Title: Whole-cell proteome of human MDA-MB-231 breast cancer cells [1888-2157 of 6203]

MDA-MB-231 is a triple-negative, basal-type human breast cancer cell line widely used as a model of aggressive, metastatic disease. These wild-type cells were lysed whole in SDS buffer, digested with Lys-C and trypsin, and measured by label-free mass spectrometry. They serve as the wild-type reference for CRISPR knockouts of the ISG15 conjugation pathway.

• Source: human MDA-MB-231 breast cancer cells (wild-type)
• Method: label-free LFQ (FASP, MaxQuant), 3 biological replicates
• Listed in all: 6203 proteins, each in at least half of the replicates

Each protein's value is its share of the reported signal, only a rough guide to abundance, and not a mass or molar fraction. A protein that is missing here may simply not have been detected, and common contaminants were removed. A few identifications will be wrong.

• WDR82 – WD repeat-containing protein 82 [Q6UXN9] — 55 ppm
• NPTN – Neuroplastin [Q9Y639] — 55 ppm
• TACC3 – Transforming acidic coiled-coil-containing protein 3 [Q9Y6A5] — 55 ppm
• ARF5 – ADP-ribosylation factor 5 [P84085] — 55 ppm
• UACA – Uveal autoantigen with coiled-coil domains and ankyrin repeats [Q9BZF9] — 55 ppm
• RFC4 – Replication factor C subunit 4 [P35249] — 55 ppm
• USP10 – Ubiquitin carboxyl-terminal hydrolase 10 [Q14694] — 55 ppm
• CD82 – CD82 antigen [P27701] — 55 ppm
• PM20D2 – Xaa-Arg dipeptidase [Q8IYS1] — 55 ppm
• DDX54 – ATP-dependent RNA helicase DDX54 [Q8TDD1] — 55 ppm
• RBX1 – E3 ubiquitin-protein ligase RBX1 [P62877] — 55 ppm
• TBC1D9B – TBC1 domain family member 9B [Q66K14] — 55 ppm
• NOC2L – Nucleolar complex protein 2 homolog [Q9Y3T9] — 55 ppm
• PITPNA – Phosphatidylinositol transfer protein alpha isoform [Q00169] — 55 ppm
• ARL1 – ADP-ribosylation factor-like protein 1 [P40616] — 54 ppm
• IGF2BP2 – Insulin-like growth factor 2 mRNA-binding protein 2 [Q9Y6M1] — 54 ppm
• PVR – Poliovirus receptor [P15151] — 54 ppm
• CARHSP1 – Calcium-regulated heat-stable protein 1 [Q9Y2V2] — 54 ppm
• MYO18A – Unconventional myosin-XVIIIa [Q92614] — 54 ppm
• TXLNG – Gamma-taxilin [Q9NUQ3] — 54 ppm
• LSM8 – U6 snRNA-associated Sm-like protein LSm8 [O95777] — 54 ppm
• PMPCA – Mitochondrial-processing peptidase subunit alpha [Q10713] — 54 ppm
• RPL7L1 – Ribosomal protein uL30-like [Q6DKI1] — 54 ppm
• WDR43 – WD repeat-containing protein 43 [Q15061] — 54 ppm
• PTRH2 – Peptidyl-tRNA hydrolase 2, mitochondrial [Q9Y3E5] — 54 ppm
• TTC38 – Tetratricopeptide repeat protein 38 [Q5R3I4] — 54 ppm
• AK3 – GTP:AMP phosphotransferase AK3, mitochondrial [Q9UIJ7] — 54 ppm
• PTPN23 – Tyrosine-protein phosphatase non-receptor type 23 [Q9H3S7] — 54 ppm
• GBP1 – Guanylate-binding protein 1 [P32455] — 54 ppm
• CIP2A – Protein CIP2A [Q8TCG1] — 54 ppm
• PLRG1 – Pleiotropic regulator 1 [O43660] — 54 ppm
• ITPA – Inosine triphosphate pyrophosphatase [Q9BY32] — 54 ppm
• MRPL3 – Large ribosomal subunit protein uL3m [P09001] — 53 ppm
• CHMP5 – Charged multivesicular body protein 5 [Q9NZZ3] — 53 ppm
• CMTR1 – Cap-specific mRNA (nucleoside-2'-O-)-methyltransferase 1 [Q8N1G2] — 53 ppm
• NHP2 – H/ACA ribonucleoprotein complex subunit 2 [Q9NX24] — 53 ppm
• ATXN2 – Ataxin-2 [Q99700] — 53 ppm
• GMPPB – Mannose-1-phosphate guanylyltransferase catalytic subunit beta [Q9Y5P6] — 53 ppm
• SDC4 – Syndecan [B4E1S6] — 53 ppm
• TP53RK – EKC/KEOPS complex subunit TP53RK [Q96S44] — 53 ppm
• MTX2 – Metaxin-2 [O75431] — 53 ppm
• NUP85 – Nuclear pore complex protein Nup85 [Q9BW27] — 53 ppm
• SEC24B – Protein transport protein Sec24B [O95487] — 53 ppm
• GNPNAT1 – Glucosamine 6-phosphate N-acetyltransferase [Q96EK6] — 53 ppm
• WDR44 – WD repeat-containing protein 44 [Q5JSH3] — 53 ppm
• SSR3 – Translocon-associated protein subunit gamma [Q9UNL2] — 53 ppm
• ENOPH1 – Enolase-phosphatase E1 [Q9UHY7] — 53 ppm
• ACAA2 – 3-ketoacyl-CoA thiolase, mitochondrial [P42765] — 53 ppm
• TRMT61A – tRNA (adenine(58)-N(1))-methyltransferase catalytic subunit TRMT61A [Q96FX7] — 53 ppm
• TP53 – Cellular tumor antigen p53 [P04637] — 52 ppm
• TBL3 – Transducin beta-like protein 3 [Q12788] — 52 ppm
• YAP1 – Transcriptional coactivator YAP1 [P46937] — 52 ppm
• UBQLN2 – Ubiquilin-2 [Q9UHD9] — 52 ppm
• MRPS2 – Small ribosomal subunit protein uS2m [Q9Y399] — 52 ppm
• CLASP1 – CLIP-associating protein 1 [Q7Z460] — 52 ppm
• ACSF2 – Medium-chain acyl-CoA ligase ACSF2, mitochondrial [Q96CM8] — 52 ppm
• SORD – Sorbitol dehydrogenase [Q00796] — 52 ppm
• ADAM10 – Disintegrin and metalloproteinase domain-containing protein 10 [O14672] — 52 ppm
• POLDIP2 – Polymerase delta-interacting protein 2 [Q9Y2S7] — 52 ppm
• SEC24A – Protein transport protein Sec24A [O95486] — 52 ppm
• TIPRL – TIP41-like protein [O75663] — 52 ppm
• RBM15 – RNA-binding protein 15 [Q96T37] — 52 ppm
• GTF2F2 – General transcription factor IIF subunit 2 [P13984] — 52 ppm
• GPX1 – Glutathione peroxidase 1 [P07203] — 52 ppm
• ARL6IP5 – PRA1 family protein 3 [O75915] — 52 ppm
• KPNA4 – Importin subunit alpha-3 [O00629] — 52 ppm
• RIN1 – Ras and Rab interactor 1 [Q13671] — 52 ppm
• PRPF3 – U4/U6 small nuclear ribonucleoprotein Prp3 [O43395] — 52 ppm
• GALK1 – Galactokinase [P51570] — 52 ppm
• CPT2 – Carnitine O-palmitoyltransferase 2, mitochondrial [P23786] — 52 ppm
• IQGAP3 – Ras GTPase-activating-like protein IQGAP3 [Q86VI3] — 52 ppm
• ASAP1 – Arf-GAP with SH3 domain, ANK repeat and PH domain-containing protein 1 [Q9ULH1] — 52 ppm
• AMPD2 – AMP deaminase 2 [Q01433] — 52 ppm
• TBCE – Tubulin-specific chaperone E [Q15813] — 52 ppm
• MRPS30 – Large ribosomal subunit protein mL65 [Q9NP92] — 52 ppm
• SLC7A1 – High affinity cationic amino acid transporter 1 [P30825] — 52 ppm
• MTCH1 – Mitochondrial carrier homolog 1 [Q9NZJ7] — 51 ppm
• JUP – Junction plakoglobin [P14923] — 51 ppm
• GGCT – Gamma-glutamylcyclotransferase [O75223] — 51 ppm
• SEPHS1 – Selenide, water dikinase 1 [P49903] — 51 ppm
• PRKACA – cAMP-dependent protein kinase catalytic subunit alpha [P17612] — 51 ppm
• DCPS – m7GpppX diphosphatase [Q96C86] — 51 ppm
• TRIP13 – Pachytene checkpoint protein 2 homolog [Q15645] — 51 ppm
• TBC1D15 – TBC1 domain family member 15 [Q8TC07] — 51 ppm
• HDAC1 – Histone deacetylase 1 [Q13547] — 51 ppm
• VAV2 – Guanine nucleotide exchange factor VAV2 [P52735] — 51 ppm
• KIF4A – Chromosome-associated kinesin KIF4A [O95239] — 51 ppm
• AP1M1 – AP-1 complex subunit mu-1 [Q9BXS5] — 51 ppm
• SLC25A22 – Mitochondrial glutamate carrier 1 [Q9H936] — 51 ppm
• ECI1 – Enoyl-CoA delta isomerase 1, mitochondrial [P42126] — 51 ppm
• JPT2 – Jupiter microtubule associated homolog 2 [Q9H910] — 51 ppm
• HYPK – Huntingtin-interacting protein K [Q9NX55] — 51 ppm
• CARS2 – Probable cysteine--tRNA ligase, mitochondrial [Q9HA77] — 51 ppm
• HIP1R – Huntingtin-interacting protein 1-related protein [O75146] — 51 ppm
• HBS1L – HBS1-like protein [Q9Y450] — 51 ppm
• HRAS – GTPase HRas [P01112] — 51 ppm
• CTSZ – Cathepsin Z [Q9UBR2] — 51 ppm
• BICD2 – Protein bicaudal D homolog 2 [Q8TD16] — 51 ppm
• LCP1 – Plastin-2 [P13796] — 51 ppm
• DUSP3 – Dual specificity protein phosphatase 3 [P51452] — 51 ppm
• FKBP8 – Peptidyl-prolyl cis-trans isomerase FKBP8 [Q14318] — 51 ppm
• BCAT2 – Branched-chain-amino-acid aminotransferase, mitochondrial [O15382] — 51 ppm
• UHRF1 – E3 ubiquitin-protein ligase UHRF1 [Q96T88] — 51 ppm
• SCAMP1 – Secretory carrier-associated membrane protein 1 [O15126] — 50 ppm
• CLCN7 – H(+)/Cl(-) exchange transporter 7 [P51798] — 50 ppm
• TMED1 – Transmembrane emp24 domain-containing protein 1 [Q13445] — 50 ppm
• CIAO2B – Cytosolic iron-sulfur assembly component 2B [Q9Y3D0] — 50 ppm
• RAB9A – Ras-related protein Rab-9A [P51151] — 50 ppm
• TEX264 – Testis-expressed protein 264 [Q9Y6I9] — 50 ppm
• GRIPAP1 – GRIP1-associated protein 1 [Q4V328] — 50 ppm
• TAP1 – Antigen peptide transporter 1 [Q03518] — 50 ppm
• ASAH1 – Acid ceramidase [Q13510] — 50 ppm
• TOLLIP – Toll-interacting protein [Q9H0E2] — 50 ppm
• RAB8A – Ras-related protein Rab-8A [P61006] — 50 ppm
• AGTRAP – Type-1 angiotensin II receptor-associated protein [Q6RW13] — 50 ppm
• ARMT1 – Damage-control phosphatase ARMT1 [Q9H993] — 50 ppm
• TMED4 – Transmembrane emp24 domain-containing protein 4 [Q7Z7H5] — 50 ppm
• CALCOCO2 – Calcium-binding and coiled-coil domain-containing protein 2 [Q13137] — 50 ppm
• POLR1A – DNA-directed RNA polymerase I subunit RPA1 [O95602] — 50 ppm
• ALDH6A1 – Methylmalonate-semialdehyde/malonate-semialdehyde dehydrogenase [acylating], mitochondrial [Q02252] — 50 ppm
• MRPS23 – Small ribosomal subunit protein mS23 [Q9Y3D9] — 50 ppm
• ZNRD2 – Protein ZNRD2 [O60232] — 50 ppm
• PTGES2 – Prostaglandin E synthase 2 [Q9H7Z7] — 50 ppm
• UTP15 – U3 small nucleolar RNA-associated protein 15 homolog [Q8TED0] — 50 ppm
• NXN – Nucleoredoxin [Q6DKJ4] — 49 ppm
• PMVK – Phosphomevalonate kinase [Q15126] — 49 ppm
• GSTM1 – Glutathione S-transferase Mu 1 [P09488] — 49 ppm
• HAGH – Hydroxyacylglutathione hydrolase, mitochondrial [Q16775] — 49 ppm
• TEX10 – Testis-expressed protein 10 [Q9NXF1] — 49 ppm
• THOC1 – THO complex subunit 1 [Q96FV9] — 49 ppm
• SMU1 – WD40 repeat-containing protein SMU1 [Q2TAY7] — 49 ppm
• RASA1 – Ras GTPase-activating protein 1 [P20936] — 49 ppm
• STAG2 – Cohesin subunit SA-2 [Q8N3U4] — 49 ppm
• TRIP12 – E3 ubiquitin-protein ligase TRIP12 [Q14669] — 49 ppm
• HEBP1 – Heme-binding protein 1 [Q9NRV9] — 49 ppm
• SUPV3L1 – ATP-dependent RNA helicase SUPV3L1, mitochondrial [Q8IYB8] — 49 ppm
• CKS1B – Cyclin-dependent kinases regulatory subunit 1 [P61024] — 49 ppm
• POLR1B – DNA-directed RNA polymerase I subunit RPA2 [Q9H9Y6] — 49 ppm
• AP2S1 – AP-2 complex subunit sigma [P53680] — 49 ppm
• MPZL1 – Myelin protein zero-like protein 1 [O95297] — 49 ppm
• UBE2H – Ubiquitin-conjugating enzyme E2 H [P62256] — 49 ppm
• TRA2A – Transformer-2 protein homolog alpha [Q13595] — 49 ppm
• MYH10 – Myosin-10 [P35580] — 48 ppm
• SNRPB2 – U2 small nuclear ribonucleoprotein B'' [P08579] — 48 ppm
• RER1 – Protein RER1 [O15258] — 48 ppm
• C11orf54 – Ester hydrolase C11orf54 [Q9H0W9] — 48 ppm
• PRAF2 – PRA1 family protein 2 [O60831] — 48 ppm
• NEU1 – Sialidase-1 [Q99519] — 48 ppm
• EIF2B1 – Translation initiation factor eIF2B subunit alpha [Q14232] — 48 ppm
• RRP1 – Ribosomal RNA processing protein 1 homolog A [P56182] — 48 ppm
• ELOVL5 – Very long chain fatty acid elongase 5 [Q9NYP7] — 48 ppm
• MTMR1 – Phosphatidylinositol-3-phosphate phosphatase MTMR1 [Q13613] — 48 ppm
• ARAF – Serine/threonine-protein kinase A-Raf [P10398] — 48 ppm
• MRPS16 – Small ribosomal subunit protein bS16m [Q9Y3D3] — 48 ppm
• RAB11FIP5 – Rab11 family-interacting protein 5 [Q9BXF6] — 48 ppm
• CLIC6 – Chloride intracellular channel protein 6 [Q96NY7] — 48 ppm
• STAM – Signal transducing adapter molecule 1 [Q92783] — 48 ppm
• CHTOP – Chromatin target of PRMT1 protein [Q9Y3Y2] — 48 ppm
• ABR – Active breakpoint cluster region-related protein [Q12979] — 48 ppm
• MAN2A1 – Alpha-mannosidase 2 [Q16706] — 48 ppm
• WASF2 – Actin-binding protein WASF2 [Q9Y6W5] — 48 ppm
• UBLCP1 – Ubiquitin-like domain-containing CTD phosphatase 1 [Q8WVY7] — 47 ppm
• UBQLN4 – Ubiquilin-4 [Q9NRR5] — 47 ppm
• MDN1 – Midasin [Q9NU22] — 47 ppm
• MCMBP – Mini-chromosome maintenance complex-binding protein [Q9BTE3] — 47 ppm
• COA3 – Cytochrome c oxidase assembly factor 3 homolog, mitochondrial [Q9Y2R0] — 47 ppm
• MRPL44 – Large ribosomal subunit protein mL44 [Q9H9J2] — 47 ppm
• PUS7 – Pseudouridylate synthase 7 homolog [Q96PZ0] — 47 ppm
• CDK2 – Cyclin-dependent kinase 2 [P24941] — 47 ppm
• CZIB – CXXC motif containing zinc binding protein [Q9NWV4] — 47 ppm
• PRPSAP1 – Phosphoribosyl pyrophosphate synthase-associated protein 1 [Q14558] — 47 ppm
• CAP2 – Adenylyl cyclase-associated protein 2 [P40123] — 47 ppm
• GEMIN4 – Gem-associated protein 4 [P57678] — 47 ppm
• DOHH – Deoxyhypusine hydroxylase [Q9BU89] — 47 ppm
• SRSF11 – Serine/arginine-rich splicing factor 11 [Q05519] — 47 ppm
• TPM2 – Tropomyosin beta chain [P07951] — 47 ppm
• POLD1 – DNA polymerase delta catalytic subunit [P28340] — 47 ppm
• DDX20 – Probable ATP-dependent RNA helicase DDX20 [Q9UHI6] — 47 ppm
• SUN2 – SUN domain-containing protein 2 [Q9UH99] — 47 ppm
• DAG1 – Dystroglycan 1 [Q14118] — 47 ppm
• RFTN1 – Raftlin [Q14699] — 47 ppm
• SLC25A4 – ADP/ATP translocase 1 [P12235] — 47 ppm
• URB1 – Nucleolar pre-ribosomal-associated protein 1 [O60287] — 47 ppm
• CPT1A – Carnitine O-palmitoyltransferase 1, liver isoform [P50416] — 47 ppm
• MRPL45 – Large ribosomal subunit protein mL45 [Q9BRJ2] — 47 ppm
• FRYL – Protein furry homolog-like [O94915] — 47 ppm
• PON2 – Serum paraoxonase/arylesterase 2 [Q15165] — 46 ppm
• DFFA – DNA fragmentation factor subunit alpha [O00273] — 46 ppm
• FHL2 – Four and a half LIM domains protein 2 [Q14192] — 46 ppm
• NUCB2 – Nucleobindin-2 [P80303] — 46 ppm
• IDI1 – Isopentenyl-diphosphate Delta-isomerase 1 [Q13907] — 46 ppm
• MRPS31 – Small ribosomal subunit protein mS31 [Q92665] — 46 ppm
• FOXK1 – Forkhead box protein K1 [P85037] — 46 ppm
• ATP2B4 – Plasma membrane calcium-transporting ATPase 4 [P23634] — 46 ppm
• SPATS2L – SPATS2-like protein [Q9NUQ6] — 46 ppm
• OCRL – Inositol polyphosphate 5-phosphatase OCRL [Q01968] — 46 ppm
• CCDC158 – Coiled-coil domain-containing protein 158 [Q5M9N0] — 46 ppm
• VPS51 – Vacuolar protein sorting-associated protein 51 homolog [Q9UID3] — 46 ppm
• TXNDC9 – Thioredoxin domain-containing protein 9 [O14530] — 46 ppm
• PRPF31 – U4/U6 small nuclear ribonucleoprotein Prp31 [Q8WWY3] — 46 ppm
• RIOX1 – Ribosomal oxygenase 1 [Q9H6W3] — 46 ppm
• LRP10 – Low-density lipoprotein receptor-related protein 10 [Q7Z4F1] — 46 ppm
• CISD1 – CDGSH iron-sulfur domain-containing protein 1 [Q9NZ45] — 46 ppm
• RRP1B – Ribosomal RNA processing protein 1 homolog B [Q14684] — 46 ppm
• GYG1 – Glycogenin-1 [P46976] — 46 ppm
• WBP2 – WW domain-binding protein 2 [Q969T9] — 46 ppm
• DNTTIP2 – Deoxynucleotidyltransferase terminal-interacting protein 2 [Q5QJE6] — 46 ppm
• TK1 – Thymidine kinase, cytosolic [P04183] — 46 ppm
• RAD21 – Double-strand-break repair protein rad21 homolog [O60216] — 45 ppm
• ARFGAP1 – ADP-ribosylation factor GTPase-activating protein 1 [Q8N6T3] — 45 ppm
• VAMP8 – Vesicle-associated membrane protein 8 [Q9BV40] — 45 ppm
• TTC1 – Tetratricopeptide repeat protein 1 [Q99614] — 45 ppm
• TMEM165 – Putative divalent cation/proton antiporter TMEM165 [Q9HC07] — 45 ppm
• GNL2 – Nucleolar GTP-binding protein 2 [Q13823] — 45 ppm
• YLPM1 – YLP motif-containing protein 1 [P49750] — 45 ppm
• SDSL – Serine dehydratase-like [Q96GA7] — 45 ppm
• PATL1 – Protein PAT1 homolog 1 [Q86TB9] — 45 ppm
• PPP2R5E – Serine/threonine-protein phosphatase 2A 56 kDa regulatory subunit epsilon isoform [Q16537] — 45 ppm
• CRYZ – Quinone oxidoreductase [Q08257] — 45 ppm
• FAM162A – Protein FAM162A [Q96A26] — 45 ppm
• WASHC2A – WASH complex subunit 2A [Q641Q2] — 45 ppm
• MEAK7 – MTOR-associated protein MEAK7 [Q6P9B6] — 45 ppm
• PBK – Lymphokine-activated killer T-cell-originated protein kinase [Q96KB5] — 45 ppm
• OXA1L – Mitochondrial inner membrane protein OXA1L [Q15070] — 45 ppm
• DUSP23 – Dual specificity protein phosphatase 23 [Q9BVJ7] — 45 ppm
• CDA – Cytidine deaminase [P32320] — 45 ppm
• PDE12 – 2',5'-phosphodiesterase 12 [Q6L8Q7] — 45 ppm
• MCFD2 – Multiple coagulation factor deficiency protein 2 [Q8NI22] — 45 ppm
• DDX23 – Probable ATP-dependent RNA helicase DDX23 [Q9BUQ8] — 44 ppm
• MRE11 – Double-strand break repair protein MRE11 [P49959] — 44 ppm
• LPCAT1 – Lysophosphatidylcholine acyltransferase 1 [Q8NF37] — 44 ppm
• PFDN4 – Prefoldin subunit 4 [Q9NQP4] — 44 ppm
• TMEM205 – Transmembrane protein 205 [Q6UW68] — 44 ppm
• ABCC1 – Multidrug resistance-associated protein 1 [P33527] — 44 ppm
• ATP6V0A1 – V-type proton ATPase 116 kDa subunit a 1 [Q93050] — 44 ppm
• POP1 – Ribonucleases P/MRP protein subunit POP1 [Q99575] — 44 ppm
• BCCIP – BRCA2 and CDKN1A-interacting protein [Q9P287] — 44 ppm
• TRIM47 – E3 ubiquitin-protein ligase TRIM47 [Q96LD4] — 44 ppm
• ARHGAP17 – Rho GTPase-activating protein 17 [Q68EM7] — 44 ppm
• SETD3 – Actin-histidine N-methyltransferase [Q86TU7] — 44 ppm
• LSM6 – U6 snRNA-associated Sm-like protein LSm6 [P62312] — 44 ppm
• PIN4 – Peptidyl-prolyl cis-trans isomerase NIMA-interacting 4 [Q9Y237] — 44 ppm
• EXOSC10 – Exosome complex component 10 [Q01780] — 44 ppm
• KYAT3 – Kynurenine--oxoglutarate transaminase 3 [Q6YP21] — 44 ppm
• STX5 – Syntaxin-5 [Q13190] — 44 ppm
• PPP4R1 – Serine/threonine-protein phosphatase 4 regulatory subunit 1 [Q8TF05] — 44 ppm
• ARHGAP5 – Rho GTPase-activating protein 5 [Q13017] — 44 ppm
• KIF23 – Kinesin-like protein KIF23 [Q02241] — 44 ppm
• SAFB2 – Scaffold attachment factor B2 [Q14151] — 44 ppm
• PSMB9 – Proteasome subunit beta type-9 [P28065] — 44 ppm
• PTPRJ – Receptor-type tyrosine-protein phosphatase eta [Q12913] — 44 ppm
• SNW1 – SNW domain-containing protein 1 [Q13573] — 43 ppm
• TOR4A – Torsin-4A [Q9NXH8] — 43 ppm
• NOP10 – H/ACA ribonucleoprotein complex subunit 3 [Q9NPE3] — 43 ppm
• NADK2 – NAD kinase 2, mitochondrial [Q4G0N4] — 43 ppm
• POLR1G – DNA-directed RNA polymerase I subunit RPA34 [O15446] — 43 ppm
• SH3GLB2 – Endophilin-B2 [Q9NR46] — 43 ppm
• MIX23 – Protein MIX23 [Q4VC31] — 43 ppm
• RBPJ – Recombining binding protein suppressor of hairless [Q06330] — 43 ppm
• TACO1 – Translational activator of cytochrome c oxidase 1 [Q9BSH4] — 43 ppm
• RAP2B – Ras-related protein Rap-2b [P61225] — 43 ppm
• EMC2 – ER membrane protein complex subunit 2 [Q15006] — 43 ppm
• LLGL1 – Lethal(2) giant larvae protein homolog 1 [Q15334] — 43 ppm
• UFM1 – Ubiquitin-fold modifier 1 [P61960] — 43 ppm
• PYCR3 – Pyrroline-5-carboxylate reductase 3 [Q53H96] — 43 ppm
• RAB5A – Ras-related protein Rab-5A [P20339] — 43 ppm
• B4GALT1 – Beta-1,4-galactosyltransferase 1 [P15291] — 43 ppm
• LSM14B – Protein LSM14 homolog B [Q9BX40] — 43 ppm
• NSA2 – Ribosome biogenesis protein NSA2 homolog [O95478] — 43 ppm
• AP1G2 – AP-1 complex subunit gamma-like 2 [O75843] — 43 ppm